**Homo sapiens STIMATE Store-operated calcium entry regulator STIMATE [Q86TL2]**

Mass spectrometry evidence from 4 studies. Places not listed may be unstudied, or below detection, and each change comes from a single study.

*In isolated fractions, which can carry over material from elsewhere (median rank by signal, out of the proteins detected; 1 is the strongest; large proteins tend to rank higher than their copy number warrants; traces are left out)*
* A549 cells, late endosomes (Homo sapiens with Influenza A virus) — rank 1900 of 7200 (1 study)

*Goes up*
* H9 human embryonic stem cells differentiating into induced neurons by NGN2 induction; day 10 vs day 0 of neuronal differentiation: 1.4-fold (n=2)
* human SH-SY5Y neuroblastoma cells; differentiation for 10 days vs undifferentiated, wild type: 2-fold (n=3)

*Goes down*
* human HEK293T cells; NDUFA8 knockout vs wild type: 1.7-fold (n=3)
* human HEK293T cells; ATP5PD knockout vs wild type: 1.7-fold (n=3)
* H9 human embryonic stem cells differentiating into induced neurons by NGN2 induction; day 1 vs day 0 of neuronal differentiation: 1.6-fold (n=2)
* H9 human embryonic stem cells differentiating into induced neurons by NGN2 induction; day 4 vs day 0 of neuronal differentiation: 1.4-fold (n=2)
* H9 human embryonic stem cells differentiating into induced neurons by NGN2 induction; day 6 vs day 0 of neuronal differentiation: 1.6-fold (n=2)

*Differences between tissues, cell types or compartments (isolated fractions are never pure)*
* Homo sapiens A549 cells; late vs early endosomes, infected without amphotericin B: 2.1-fold higher (n=3)